## TENT4A Terminal nucleotidyltransferase 4A, Homo sapiens

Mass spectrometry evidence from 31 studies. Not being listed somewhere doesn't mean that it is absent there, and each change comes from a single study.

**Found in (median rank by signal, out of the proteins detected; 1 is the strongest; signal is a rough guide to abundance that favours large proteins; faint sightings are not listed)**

- PC-3 cells [#3600 of 7500 (1 study)]
- THP-1 macrophages (Homo sapiens with Vaccinia virus) [#4200 of 7200 (1 study)]
- THP-1 macrophages [#4200 of 7100 (1 study)]
- A549 cells [#4900 of 9300 (3 studies, 3800 to 6200)]
- HEK293T cells [#4300 of 7000 (2 studies, 4000 to 4500)]
- Flp-In T-REx 293 cells [#4900 of 8300 (1 study)]
- LP-1 cells [#5000 of 8100 (1 study)]
- Huh7 cells [#5700 of 11000 (1 study)]
- fibroblasts (Homo sapiens with Human betaherpesvirus 5) [#4700 of 6900 (1 study)]
- MAST109 cells [#5800 of 8700 (1 study)]
- SH-SY5Y cells [#5900 of 8700 (1 study)]
- Mast97 cells [#5900 of 8700 (1 study)]
- KCNR cells [#5900 of 8700 (1 study)]
- HEK293 cells [#6300 of 9800 (2 studies, 5400 to 7300)]
- HCT116 cells [#6000 of 9000 (2 studies, 4800 to 7300)]
- IMR-90 cells [#6100 of 8800 (1 study)]
- T-REx-293 cells [#6200 of 8900 (1 study)]
- LS180 cells [#7300 of 11000 (1 study)]

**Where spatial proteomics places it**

- centrosome [HEK293 cells]

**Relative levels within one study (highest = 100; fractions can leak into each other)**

- HCC70 cells 100, HCC1937 cells 92, BT-549 cells 88, HCC1954 cells 83, down to MCF7 cells 52
- MOLT-17 cells 100, Jurkat cells 94, 697 cells 88, MOLT-14 cells 84, down to Kasumi-10 cells 37

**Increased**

- Torin plus CK2 inhibitor vs Torin alone — cultured human cells (FamC set) — 1.5× (n=4)
- Torin plus CK2 inhibitor vs Torin alone — cultured human cells (FamB set) — 2× (n=4)
- Torin plus ATR inhibitor vs Torin alone — cultured human cells (FamB set) — 1.9× (n=4)
- chronic BRAF-inhibitor resistant vs parental, both DMSO-treated — human K029A melanoma cells — 1.6× (n=3)
- large cell neuroendocrine carcinoma vs adenocarcinoma — early-stage non-small cell lung cancer tumours — 2.1× (n=10)

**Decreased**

- vemurafenib (24 h) vs untreated — human A375 melanoma cells — 1.7× (n=3)
- Torin vs DMSO — cultured human cells (FamC set) — 1.4× (n=4)
- replicative senescent vs proliferative, both ATP-supplemented — NP-40-insoluble fraction of human IMR90 lung fibroblasts — 2× (n=4)
- DMAG-17 (3 days) vs untreated — proliferative early-passage human IMR90 lung fibroblasts — 1.9× (n=3)
- Ngn2-induced neurons (18 days) vs hiPSCs — human hiPSC-derived Ngn2-induced neurons vs human hiPSCs — 13× (n=2)
- long-term estrogen-deprived (LTED) vs parental, both serum-starved and unstimulated — human MCF7 breast cancer cells — quantified only in parental 0 min (n=3)
- palbociclib (7 days) vs DMSO, serum-free medium for the last 24 h — human MDA-MB-231 breast cancer cells — 1.4× (n=3)
- 500 nM brequinar (7 days) vs DMSO — human PaTu-8902 pancreatic cancer cells — 1.6× (n=3)
- 5 uM brequinar (7 days) vs DMSO — human PaTu-8902 pancreatic cancer cells — 1.7× (n=3)
- hypoxia vs normoxia, both at pH 6.4 — human SW1222 colorectal cancer cells — 1.7× (n=3)

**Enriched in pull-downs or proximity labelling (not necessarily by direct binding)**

- CXXC1 pull-down vs IgG control — anti-IgG, anti-CXXC1 and anti-SETD1 immunoprecipitations from human multiple myeloma cells — quantified only in CXXC1 IP (n=4)

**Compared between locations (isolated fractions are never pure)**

- microsomes vs cell lysate — human HEK293T cells expressing cleavable epitope-tagged REEP5 — 1.6× higher (n=3)

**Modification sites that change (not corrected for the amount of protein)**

- S559 phosphorylation (Q5XG87): DYRK1A(WT)-SFB overexpression vs parental — human RPE-1 retinal pigment epithelial cells — 1.6× lower (n=4)
- S559 phosphorylation (Q5XG87): kinase-dead DYRK1A(K188R)-SFB vs wild-type DYRK1A-SFB overexpression — human RPE-1 retinal pigment epithelial cells — 1.4× higher (n=4)
- S791 phosphorylation (Q5XG87): 10% serum (10 min) vs untreated — human cardiac myocytes (HCM) in culture — 3× lower (n=4)
- S791 phosphorylation (Q5XG87): 10% serum (10 min) vs untreated — human HepG2 cells — 6.3× higher (n=4)
- Y589 tyrosine phosphorylation (Q5XG87): CSK inhibitor (120 min) vs DMSO — human DOHH2 B-cell lymphoma cells — 3.7× lower (n=3)
- Y589 tyrosine phosphorylation (Q5XG87): 3-IB-PP1 (15 min) vs DMSO — human TMD8 B-cell lymphoma cells expressing analog-sensitive CSK-T266G — 1.6× lower (n=2)
- Y589 tyrosine phosphorylation (Q5XG87): 3-IB-PP1 (120 min) vs DMSO — human TMD8 B-cell lymphoma cells expressing analog-sensitive CSK-T266G — 2.5× lower (n=2)
- Y589 tyrosine phosphorylation (Q5XG87): CSK inhibitor (120 min) vs DMSO — human TMD8 B-cell lymphoma cells — 3.4× lower (n=3)
- Y726 phosphorylation (Q5XG87): 10% serum (10 min) vs untreated — human ML-1 cells — 5.5× lower (n=4)